# NACHT and WD repeat domain-containing protein 2 (Nwd2) in Mus musculus

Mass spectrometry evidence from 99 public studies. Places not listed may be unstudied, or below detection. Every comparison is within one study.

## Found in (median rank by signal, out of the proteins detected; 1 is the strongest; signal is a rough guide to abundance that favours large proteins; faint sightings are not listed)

- prefrontal cortex [no. 1400 of 5600 (4 studies, 610 to 1900)]
- primary neurons [no. 1900 of 9200 (1 study)]
- cortical GFP-negative cells [no. 1400 of 3900 (2 studies, 950 to 1900)]
- cortical neurons [no. 1800 of 5500 (6 studies, 380 to 4300)]
- cerebral cortex [no. 2000 of 6300 (9 studies, middle half 1800 to 3400)]
- dentate gyrus [no. 1600 of 3800 (2 studies, 1300 to 1800)]
- triceps brachii muscle [no. 1200 of 2000 (1 study)]
- cortical neurons (Mus musculus with West Nile virus) [no. 1900 of 4800 (1 study)]
- hippocampus [no. 1900 of 4800 (28 studies, middle half 1600 to 2400)]
- thalamus [no. 2700 of 8800 (1 study)]
- brain [no. 2300 of 6000 (26 studies, middle half 1700 to 3200)]
- medial prefrontal cortex [no. 1500 of 2400 (1 study)]
- cortico-hippocampal neurons [no. 2000 of 3800 (1 study)]
- left atrium [no. 2500 of 5500 (1 study)]
- frontal cortex [no. 2600 of 5400 (2 studies)]
- striatum [no. 2800 of 6100 (6 studies, 1500 to 3800)]
- right atrium [no. 2700 of 5500 (1 study)]
- kidney [no. 3800 of 11000 (1 study)]
- cortex [no. 2400 of 4200 (1 study)]
- hippocampal neurons [no. 3300 of 7300 (2 studies, 2900 to 3600)]
- left ventricle [no. 2900 of 4900 (1 study)]
- nucleus accumbens [no. 3300 of 5400 (1 study)]
- right ventricle [no. 3200 of 5100 (1 study)]
- cerebellum [no. 3700 of 6500 (2 studies, 3300 to 4100)]
- retina [no. 4700 of 7300 (1 study)]
- spleen [no. 5300 of 8600 (2 studies, 4700 to 6000)]
- hippocampal graft (Homo sapiens with Mus musculus) [no. 5100 of 7600 (1 study)]

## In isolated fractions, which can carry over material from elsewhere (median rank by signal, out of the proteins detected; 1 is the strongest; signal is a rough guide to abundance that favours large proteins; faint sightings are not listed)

- cerebral cortex, synaptoneurosomes [no. 920 of 8600 (1 study)]
- brain, synaptoneurosomes [no. 980 of 4300 (1 study)]
- cortical neuron neurites, neurites [no. 1000 of 4500 (1 study)]
- hippocampus, synaptosomes [no. 1700 of 6600 (2 studies, 1200 to 2200)]
- striatum, synaptosomes [no. 2200 of 7800 (1 study)]

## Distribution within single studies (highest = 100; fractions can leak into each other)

- left atrium 100, right atrium 62, left ventricle 55, right ventricle 30
- hippocampus 100, cerebral cortex 96, cerebellum 46
- brain 100, kidney 27, liver 26
- hippocampus 100, frontal cortex 89, septum 62, olfactory bulb 44, down to cerebellum 23

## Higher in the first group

- lysolecithin lesion at 7 dpi vs no injection — corpus callosum of mice — quantified only in 7 dpi (n=4)
- lysolecithin lesion at 14 dpi vs no injection — corpus callosum of mice — quantified only in 14 dpi (n=5)
- Elp3 knockout vs control, both with 50 nM rapamycin — mouse EPP2 pancreatic cancer cells with doxycycline-induced Cas9 — 3.8× (n=5)
- 50 nM rapamycin (40 h) vs DMSO in Elp3 knockout cells — mouse EPP2 pancreatic cancer cells with doxycycline-induced Cas9 — 6× (n=5)

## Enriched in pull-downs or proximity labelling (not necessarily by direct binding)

- APEX2 labeling vs APEX2-negative control — streptavidin pull-downs from striatum of adult mice with APEX2 expressed in dopaminergic neurons — quantified only in Str APEX2 (n=4)
- Anxa1-Cre APEX2 pull-down vs Cre-negative control, Lrrk2 G2019S vehicle — streptavidin pull-downs of APEX2-biotinylated proteins from the striatum of adult mice with Anxa1-Cre-targeted dopamine axons — 24× (n=3)

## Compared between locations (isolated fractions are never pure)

- isolated brain endothelial cells vs full brain tissue — Mus musculus — 9.6× lower (n=4)
- cerebellum vs frontal cortex — Mus musculus — 3.9× lower (n=8)
- GFP-positive interneurons vs GFP-negative cells, both from sham mice — Mus musculus — 2.8× lower (n=6)
- kidney vs brain — Mus musculus — 3.8× lower (n=2)
- left atrium vs left ventricle — heart tissue of mice — 1.8× higher (n=3)
- liver vs brain — Mus musculus — 3.9× lower (n=2)
- right atrium vs right ventricle — heart tissue of mice — 2× higher (n=3)